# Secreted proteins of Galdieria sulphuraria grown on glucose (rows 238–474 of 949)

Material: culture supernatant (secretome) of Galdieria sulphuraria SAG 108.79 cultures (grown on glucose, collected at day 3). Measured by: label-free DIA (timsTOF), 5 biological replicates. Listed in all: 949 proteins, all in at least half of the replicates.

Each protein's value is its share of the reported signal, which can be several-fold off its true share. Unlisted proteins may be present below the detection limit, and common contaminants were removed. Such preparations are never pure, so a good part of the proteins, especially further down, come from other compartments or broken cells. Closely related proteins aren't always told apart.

238. Gasu_28460 – Myo-inositol 2-dehydrogenase [Q7XYU9]: 0.028%
239. Gasu_40200 – Large ribosomal subunit protein uL11m [M2WWU5]: 0.028%
240. Gasu_04140 – phosphoglycerate mutase (2,3-diphosphoglycerate-independent) [M2Y902]: 0.028%
241. Gasu_27540 – Clathrin heavy chain [M2W2Q0]: 0.027%
242. Gasu_32030 – Uncharacterized protein [M2Y0P0]: 0.027%
243. Gasu_33180 – Splicing factor, arginine/serine-rich 7 [M2W115]: 0.027%
244. tufA – Elongation factor Tu [M2XYE7]: 0.027%
245. Gasu_34670 – protein disulfide-isomerase [M2XZR8]: 0.027%
246. Gasu_15110 – Dihydrolipoyl dehydrogenase [M2XM48]: 0.027%
247. Gasu_60580 – Probable ATP-dependent transporter ycf16 [M2X8Y6]: 0.027%
248. Gasu_54410 – Proteasome subunit alpha type [M2WSX6]: 0.026%
249. Gasu_08210 – Adenosine kinase [M2XPF0]: 0.026%
250. Gasu_06940 – 60S ribosomal protein L23Ae [M2W8U1]: 0.026%
251. Gasu_45330 – 4-hydroxyphenylpyruvate dioxygenase [M2XW86]: 0.026%
252. Gasu_19580 – Elongation factor EF-1 beta subunit [M2W4P5]: 0.026%
253. Gasu_33260 – Transducin family protein / WD-40 repeat family protein [M2WZ21]: 0.026%
254. Gasu_17430 – Poly(A) binding protein isoform 2 [M2W5C9]: 0.026%
255. Gasu_61490 – Clathrin assembly protein AP180 isoform 2 [M2VSS6]: 0.025%
256. Gasu_41160 – NADH dehydrogenase (Ubiquinone) 1 alpha subcomplex 6 isoform 1 [M2XY98]: 0.025%
257. Gasu_35360 – Ribosomal protein L20 family protein [M2W027]: 0.025%
258. Gasu_04830 – alanine--glyoxylate transaminase [M2X7B9]: 0.025%
259. Gasu_03610 – Alpha-MPP [M2W9L4]: 0.025%
260. Gasu_38760 – Rab family, other [M2XYD7]: 0.025%
261. Gasu_18530 – Hit-like protein involved in cell-cycle regulation [M2XL35]: 0.025%
262. Gasu_34900 – Uncharacterized protein [M2XZT8]: 0.025%
263. Gasu_12790 – Chaperonin GroEL [M2Y6Y2]: 0.025%
264. Gasu_58960 – Small ribosomal subunit protein uS10 [M2XS53]: 0.025%
265. Gasu_34500 – Stress-induced-phosphoprotein 1 [M2XZP8]: 0.025%
266. Gasu_27080 – N-acetyltransferase domain-containing protein [M2XIK6]: 0.025%
267. Gasu_37990 – Thioredoxin reductase [M2WXH3]: 0.025%
268. Gasu_19430 – Uncharacterized protein [M2Y413]: 0.025%
269. Gasu_41080 – Adenylate kinase [M2WWN8]: 0.024%
270. Gasu_07880 – Small nuclear ribonucleoprotein G [M2XPC2]: 0.024%
271. Gasu_52230 – Splice factor, putative isoform 2 [M2WTL0]: 0.024%
272. Gasu_55610 – Translocation protein, Sec family [M2VUM6]: 0.024%
273. Gasu_15830 – CCT-theta [M2Y5E5]: 0.024%
274. atpB – ATP synthase subunit beta, chloroplastic [Q08807]: 0.024%
275. Gasu_12640 – UV excision repair protein RAD23 [M2Y6W5]: 0.023%
276. Gasu_48990 – COX assembly mitochondrial protein [M2VWI3]: 0.023%
277. Gasu_26800 – 3-hydroxyanthranilate 3,4-dioxygenase [M2Y1T6]: 0.023%
278. Gasu_19980 – Cyclin-dependent kinases regulatory subunit [M2Y4J0]: 0.023%
279. Gasu_60850 – 3-oxoacyl-[acyl-carrier-protein] reductase [M2VSZ4]: 0.023%
280. Gasu_17610 – Acetyltransferase component of pyruvate dehydrogenase complex [M2Y567]: 0.023%
281. Gasu_02940 – Transferase, transferring glycosyl groups [M2Y9H3]: 0.023%
282. Gasu_30580 – Large ribosomal subunit protein mL53 [M2W1R7]: 0.023%
283. Gasu_13370 – Uncharacterized protein [M2Y5X7]: 0.023%
284. lhcr5 – Light-harvesting protein [Q9FEM0]: 0.023%
285. Gasu_30660 – Uncharacterized protein [M2Y1D8]: 0.022%
286. Gasu_06310 – Probable threonine--tRNA ligase, cytoplasmic [M2XPT1]: 0.022%
287. Gasu_23130 – Mannosyl-oligosaccharide glucosidase [M2W3V6]: 0.022%
288. Gasu_23120 – Aldo/keto reductase [M2X224]: 0.022%
289. Gasu_16200 – Phycobilisome core linker protein (ApcC) [M2Y574]: 0.022%
290. atpA – ATP synthase subunit alpha, chloroplastic [P35009]: 0.022%
291. Gasu_37160 – Potassium channel beta subunit [M2WXP3]: 0.022%
292. Gasu_37470 – Proteasome subunit beta [M2XFS0]: 0.022%
293. Gasu_63270 – Arsenate reductase [M2WQF3]: 0.021%
294. Gasu_20060 – Thiopurine S-methyltransferase [M2W4V5]: 0.021%
295. Gasu_09380 – Aspartyl protease [M2XNY8]: 0.021%
296. Gasu_32310 – RNA-binding protein [M2WZB1]: 0.021%
297. Gasu_38080 – Serine-type endopeptidase [M2XYW7]: 0.021%
298. Gasu_15570 – D-3-phosphoglycerate dehydrogenase [M2Y5T5]: 0.021%
299. Gasu_24270 – Heat shock factor binding protein 1 isoform 1 [M2Y2W0]: 0.021%
300. Gasu_39190 – Uncharacterized protein [M2WX02]: 0.021%
301. cox2 – Cytochrome c oxidase subunit 2 [A0A7H0WB37]: 0.021%
302. Gasu_26270 – U6 snRNA-associated Sm-like protein LSm6 isoform 1 [M2W2W8]: 0.021%
303. Gasu_27870 – mannose-1-phosphate guanylyltransferase [M2X0C7]: 0.021%
304. Gasu_04860 – NADH dehydrogenase [ubiquinone] 1 beta subcomplex subunit 9 [M2Y8L6]: 0.021%
305. Gasu_44420 – 50S ribosomal protein L12, chloroplastic [M2XXE6]: 0.021%
306. Gasu_52980 – Tubulin beta chain [M2XB00]: 0.02%
307. Gasu_11960 – Uncharacterized protein [M2X4X4]: 0.02%
308. Gasu_30180 – NAD dependent epimerase/dehydratase family protein [M2Y187]: 0.02%
309. Gasu_58190 – UDP-glucose 6-dehydrogenase [M2VTQ0]: 0.02%
310. Gasu_41950 – ABC transporter, iron complex transport, substrate-binding protein [M2VYJ9]: 0.02%
311. Gasu_38040 – S-(hydroxymethyl)glutathione dehydrogenase [M2WXH8]: 0.02%
312. Gasu_12160 – pyridoxal 5'-phosphate synthase (glutamine hydrolyzing) [M2XMX1]: 0.02%
313. Gasu_08130 – Serine/threonine-protein kinase TTK/MPS1 [M2Y8A4]: 0.02%
314. Gasu_02170 – Salt tolerance protein 5-like protein [M2WAF7]: 0.02%
315. Gasu_17250 – Uncharacterized protein [M2Y4R9]: 0.02%
316. Gasu_50730 – U4/U6 small nuclear ribonucleoprotein SNU13 [M2XBT5]: 0.02%
317. Gasu_29050 – SOUL heme-binding protein [M2XHW0]: 0.019%
318. Gasu_58490 – (S)-2-hydroxy-acid oxidase [M2WRR8]: 0.019%
319. Gasu_32490 – Charged multivesicular body protein 5 [M2Y0I8]: 0.019%
320. Gasu_20880 – Proteasome subunit alpha type [M2Y471]: 0.019%
321. Gasu_37940 – AAA-type ATPase [M2XYW2]: 0.019%
322. SPT1 – Sugar/H+ symporter [A1Z264]: 0.019%
323. Gasu_37790 – glutamine synthetase [M2XYK1]: 0.019%
324. Gasu_48130 – Glyceraldehyde-3-phosphate dehydrogenase [Q93YH6]: 0.019%
325. Gasu_30270 – Translation initiation factor eIF-4F [M2Y0Y1]: 0.019%
326. Gasu_60610 – Proteasome subunit beta [M2WR55]: 0.019%
327. Gasu_30790 – Pre-mRNA-splicing factor 38 [M2Y140]: 0.019%
328. Gasu_25510 – Xylitol dehydrogenase [M2W3A1]: 0.019%
329. Gasu_42260 – 3-hydroxyacyl-[acyl-carrier-protein] dehydratase [M2XDZ7]: 0.019%
330. cpcG – Phycobilisome rod-core linker polypeptide cpcG [Q02074]: 0.019%
331. Gasu_53620 – hydroxymethylglutaryl-CoA lyase [M2XAV2]: 0.019%
332. Gasu_58690 – Peptidase [M2XS27]: 0.019%
333. Gasu_30460 – Glutathione S-transferase 3, mitochondrial [M2XHP4]: 0.019%
334. Gasu_34270 – Magnesium transporter [M2Y017]: 0.019%
335. Gasu_24020 – Ketopantoate reductase C-terminal domain-containing protein [M2Y352]: 0.019%
336. Gasu_13380 – Carbamoyl phosphate synthase arginine-specific large chain, chloroplastic [M2Y6A3]: 0.019%
337. Gasu_39810 – formate--tetrahydrofolate ligase [M2VZ54]: 0.019%
338. Gasu_53020 – Uncharacterized protein [M2VV42]: 0.018%
339. Gasu_12760 – 60S ribosomal protein L4 [M2W717]: 0.018%
340. Gasu_13600 – Bifunctional 5,10-methylenetetrahydrofolate dehydrogenase / 5,10-methenyltetrahydrofolate cyclohydrolase [M2W6L1]: 0.018%
341. Gasu_48040 – phosphoenolpyruvate carboxykinase (ATP) [M2WUM4]: 0.018%
342. Gasu_15770 – 6-phosphogluconate dehydrogenase, decarboxylating [M2W5K9]: 0.018%
343. Gasu_60980 – Formate dehydrogenase [M2XS58]: 0.018%
344. Gasu_46670 – Acid phosphatase [M2XD28]: 0.018%
345. Gasu_52550 – Methylenetetrahydrofolate reductase (NADPH) [M2XB69]: 0.018%
346. Gasu_04050 – Aldose 1-epimerase [M2X733]: 0.018%
347. Gasu_23640 – Serine/threonine protein kinase isoform 1 [M2XJB5]: 0.018%
348. Gasu_01110 – Phospholipid-transporting ATPase [M2XR68]: 0.018%
349. Gasu_32260 – Alpha-amylase [M2Y0H3]: 0.018%
350. Gasu_02470 – CTP synthase [M2Y8S4]: 0.018%
351. Gasu_30220 – VPS37 C-terminal domain-containing protein [M2Y0X7]: 0.018%
352. Gasu_37400 – protein-synthesizing GTPase [M2XYZ4]: 0.018%
353. Gasu_11570 – Transmembrane receptor protein tyrosine kinase [M2Y648]: 0.018%
354. Gasu_11930 – RNA helicase [M2XMV0]: 0.018%
355. Gasu_29130 – DNA binding / methyl-CpG binding protein isoform 2 [M2W1Y1]: 0.018%
356. Gasu_52780 – Molecular chaperone HtpG [M2VVD0]: 0.017%
357. Gasu_59410 – Cytochrome b-c1 complex subunit Rieske, mitochondrial [M2XSR4]: 0.017%
358. Gasu_55920 – acetyl-CoA C-acetyltransferase [M2WSG7]: 0.017%
359. Gasu_14930 – Protein translation factor [M2XM28]: 0.017%
360. Gasu_14400 – Rab GDP dissociation inhibitor [M2W5Z5]: 0.017%
361. Gasu_31180 – T-complex protein 1 subunit [M2XHC0]: 0.017%
362. Gasu_52200 – Obg-like ATPase 1 [M2VVJ0]: 0.017%
363. Gasu_58920 – RNA helicase [M2XSU4]: 0.017%
364. Gasu_21910 – AAA-type ATPase [M2Y3X0]: 0.017%
365. Gasu_24790 – Methyltransferase type 11 [M2W319]: 0.017%
366. Gasu_36680 – Protein disulfide-isomerase [M2XFX7]: 0.017%
367. Gasu_42100 – Tubulin alpha chain [M2XEI9]: 0.017%
368. Gasu_16070 – Isocitrate dehydrogenase [M2XLP4]: 0.017%
369. Gasu_30450 – Spermine oxidase [M2W1Q3]: 0.017%
370. CcP01 – Cytochrome c peroxidase [A5JW30]: 0.017%
371. Gasu_53610 – Ubiquitin-conjugating enzyme E2 [M2VUY9]: 0.017%
372. Gasu_47750 – Elongation factor Tu [M2XW18]: 0.017%
373. Gasu_49390 – 4-methyl-5(B-hydroxyethyl)-thiazole monophosphate biosynthesis [M2XVP9]: 0.017%
374. Gasu_18270 – Nucleic acid binding protein [M2Y4N2]: 0.017%
375. Gasu_12200 – Putative transcription factor [M2XMX6]: 0.016%
376. Gasu_23440 – non-specific serine/threonine protein kinase [M2XJZ2]: 0.016%
377. Gasu_02220 – fructose-bisphosphatase [M2WAG2]: 0.016%
378. Gasu_38200 – Ran-binding protein [M2VZK4]: 0.016%
379. Gasu_41500 – ABC transporter, ATP-binding protein [M2XE93]: 0.016%
380. Gasu_03580 – T-complex protein 1 subunit epsilon [M2Y923]: 0.016%
381. Gasu_57310 – 40S ribosomal protein S12 [M2X9R3]: 0.016%
382. Gasu_21370 – glutamate-5-semialdehyde dehydrogenase [M2W3Z2]: 0.016%
383. Gasu_33510 – methylmalonate-semialdehyde dehydrogenase (CoA acylating) [M2XGG3]: 0.016%
384. Gasu_24010 – 60S ribosomal protein L5e [M2Y2S8]: 0.016%
385. Gasu_57000 – Nuclear cap-binding protein subunit 2 [M2XTC5]: 0.016%
386. Gasu_38030 – 20S proteasome subunit beta 6 [M2XYW6]: 0.016%
387. Gasu_50260 – COX assembly mitochondrial protein [M2XUW9]: 0.016%
388. Gasu_30880 – CLASP N-terminal domain-containing protein [M2Y0V3]: 0.016%
389. Gasu_14410 – Glycerol-3-phosphate dehydrogenase [M2Y5F0]: 0.016%
390. Gasu_19570 – ADP-ribosylation factor isoform 1 [M2Y4E9]: 0.016%
391. Gasu_47430 – Succinate-semialdehyde dehydrogenase [M2XCS7]: 0.016%
392. Gasu_06180 – Small ribosomal subunit protein uS5 [M2XPR6]: 0.015%
393. Gasu_44560 – glycine hydroxymethyltransferase [M2XX08]: 0.015%
394. psaF – Photosystem I reaction center subunit III [E3UIU5]: 0.015%
395. Gasu_52590 – Pyruvate kinase [M2XB74]: 0.015%
396. Gasu_30780 – Argininosuccinate synthase [M2XHS3]: 0.015%
397. Gasu_22160 – Myo-inositol 2-dehydrogenase [M2X2D7]: 0.015%
398. Gasu_42620 – V-type proton ATPase subunit F [M2XE37]: 0.015%
399. Gasu_12030 – UDP-glucose 4-epimerase [M2Y678]: 0.015%
400. Gasu_29320 – Beta-amylase [M2W200]: 0.015%
401. Gasu_21860 – hydroxyacylglutathione hydrolase [M2Y3W5]: 0.015%
402. Gasu_55090 – Isocitrate dehydrogenase (NAD+) [M2XU59]: 0.015%
403. Gasu_06060 – Acetoacetyl-CoA synthetase [M2Y7Z2]: 0.015%
404. Gasu_31520 – KUP system potassium uptake protein [M2WZK6]: 0.015%
405. Gasu_20900 – Pyrophosphate--fructose 6-phosphate 1-phosphotransferase [M2W4F2]: 0.015%
406. Gasu_32900 – Uncharacterized protein [M2W0Y8]: 0.015%
407. rps17 – Small ribosomal subunit protein uS17c [A0A075W0A1]: 0.015%
408. Gasu_39620 – Probable ATP-dependent transporter ycf16 [M2VZ40]: 0.015%
409. Gasu_37070 – Chs5p-Arf1p-binding protein (ChAPs) [M2VZP2]: 0.015%
410. Gasu_13780 – Tubulin beta chain [M2Y6E0]: 0.015%
411. Gasu_46140 – Pyruvate dehydrogenase E1 component subunit alpha [M2XWI2]: 0.015%
412. Gasu_06000 – 40S ribosomal protein S17 [M2XPP6]: 0.015%
413. Gasu_36380 – 60S ribosomal protein L17e [M2XZA6]: 0.015%
414. Gasu_15730 – Amino acid transporter, AAAP family isoform 1 [M2W5K6]: 0.014%
415. Gasu_31460 – Selenium-binding protein [M2Y0Q4]: 0.014%
416. Gasu_27510 – NADPH2:quinone reductase [M2Y1Y6]: 0.014%
417. Gasu_11390 – 2-oxoglutarate reductase [M2Y7F6]: 0.014%
418. Gasu_41590 – Aldo/keto reductase [M2XEA9]: 0.014%
419. Gasu_32770 – MFS transporter, PHS family, inorganic phosphate transporter [M2XGS3]: 0.014%
420. Gasu_26310 – Methyltransferase [M2X107]: 0.014%
421. Gasu_37870 – Sulphur transport domain-containing protein [M2VZH1]: 0.014%
422. Gasu_26180 – Aminopeptidase [M2W2V7]: 0.014%
423. Gasu_24720 – 40S ribosomal protein S4 [M2Y295]: 0.014%
424. Gasu_43130 – RING-type E3 ubiquitin transferase [M2WVX4]: 0.014%
425. Gasu_21890 – Mannose-1-phosphate guanylyltransferase [M2XK56]: 0.014%
426. Gasu_35030 – 2-dehydropantoate 2-reductase [M2XZV1]: 0.014%
427. Gasu_09820 – Actin [M2W7W2]: 0.014%
428. Gasu_12810 – Coatomer subunit delta [M2W722]: 0.014%
429. Gasu_62010 – Aldehyde dehydrogenase (NAD+) [M2XRT2]: 0.014%
430. Gasu_32380 – dihydrolipoyllysine-residue succinyltransferase [M2XH70]: 0.014%
431. Gasu_43800 – Epidermal growth factor receptor substrate 15 [M2XX79]: 0.013%
432. Gasu_14370 – ALA-interacting subunit [M2Y5E4]: 0.013%
433. Gasu_10630 – Dynein light chain Tctex-type 1 [M2Y6L9]: 0.013%
434. Gasu_33200 – DNA binding protein [M2Y096]: 0.013%
435. Gasu_36460 – Glutamate dehydrogenase [M2XFV7]: 0.013%
436. Gasu_13530 – ATP citrate synthase [M2Y6B6]: 0.013%
437. Gasu_49340 – 40S ribosomal protein S15e [M2XV13]: 0.013%
438. groEL – Chaperonin GroEL, chloroplastic [P28256]: 0.013%
439. Gasu_21020 – Large ribosomal subunit protein mL43 [M2Y3V1]: 0.013%
440. Gasu_10890 – Transmembrane 9 superfamily member [M2X5E1]: 0.013%
441. Gasu_44060 – Double-stranded DNA-binding family protein [M2XXA2]: 0.013%
442. Gasu_01540 – Uncharacterized protein [M2YA88]: 0.013%
443. Gasu_07200 – 40S ribosomal protein S9e [M2W800]: 0.013%
444. Gasu_53720 – NADH-cytochrome b5 reductase [M2VV02]: 0.013%
445. Gasu_59440 – Histidinol-phosphate aminotransferase [M2X9F4]: 0.013%
446. Gasu_39840 – phosphoserine transaminase [M2XYP7]: 0.013%
447. Gasu_48930 – Pyruvate kinase [M2WUI5]: 0.013%
448. Gasu_33020 – Mitochondrial protein translocase, MPT family [M2Y0D3]: 0.013%
449. Gasu_23410 – Molecular chaperone DnaJ [M2Y3P6]: 0.013%
450. Gasu_59920 – Mitochondrial Rho GTPase [M2XSJ9]: 0.013%
451. Gasu_53490 – ATP-dependent Clp protease adaptor protein ClpS [M2XUB6]: 0.013%
452. Gasu_18420 – Chloroplast ribosomal protein S21 [M2W512]: 0.013%
453. Gasu_55340 – N-acetylgalactosaminide beta-1,3-galactosyltransferase [M2XAG2]: 0.013%
454. Gasu_47510 – Rab family, other [M2WUX3]: 0.013%
455. Gasu_58930 – Molecular chaperone DnaK [M2WRP2]: 0.013%
456. Gasu_31730 – Phosphatidylinositol transfer protein [M2Y0C3]: 0.013%
457. Gasu_17830 – Protochlorophyllide reductase [M2Y4X3]: 0.013%
458. Gasu_57260 – 60S ribosomal protein L1e [M2VTS8]: 0.013%
459. Gasu_26910 – AMP-activated protein kinase glycogen-binding domain-containing protein [M2Y269]: 0.013%
460. Gasu_18950 – ADP,ATP carrier protein [M2XL63]: 0.013%
461. Gasu_05200 – DNA/RNA-binding protein Alba-like domain-containing protein [M2X7E7]: 0.013%
462. Gasu_04240 – RNA helicase [M2X757]: 0.013%
463. Gasu_23810 – Epsin [M2W3E6]: 0.012%
464. Gasu_03180 – Glycerol dehydrogenase [M2Y9J5]: 0.012%
465. Gasu_64140 – Translationally controlled tumor protein (TCTP) (P23)-like protein [M2WQ77]: 0.012%
466. Gasu_02210 – SKI-interacting protein SKIP SNW domain-containing protein [M2X8I6]: 0.012%
467. Gasu_20560 – Elongation factor EF-1 gamma subunit [M2Y440]: 0.012%
468. Gasu_32870 – methylmalonate-semialdehyde dehydrogenase (CoA acylating) [M2Y062]: 0.012%
469. Gasu_45060 – Thioredoxin 1 [M2VXK7]: 0.012%
470. Gasu_27820 – Proteasome subunit alpha type [M2X0C1]: 0.012%
471. Gasu_32130 – 60S ribosomal protein L9e [M2XH48]: 0.012%
472. LSM4 – U6 snRNA-associated Sm-like protein LSm4 [M2VUE0]: 0.012%
473. Gasu_47490 – Ubiquinol-cytochrome c reductase subunit 7 [M2XVT8]: 0.012%
474. Gasu_48300 – aldehyde dehydrogenase (NAD(+)) [M2XW72]: 0.012%